Oryza sativa LOC_Os03g18850, Os03g0300400 protein

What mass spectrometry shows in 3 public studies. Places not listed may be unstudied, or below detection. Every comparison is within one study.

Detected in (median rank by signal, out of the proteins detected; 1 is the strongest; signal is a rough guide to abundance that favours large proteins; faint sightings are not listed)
• leaf (Oryza sativa with Magnaporthe oryzae): no. 330 of 2300 (1 study)
• shoot (Oryza sativa with Rhizoctonia solani): no. 1400 of 4300 (1 study)
• shoot: no. 1600 of 4300 (1 study)
• leaf: no. 2500 of 4500 (2 studies, 840 to 4100)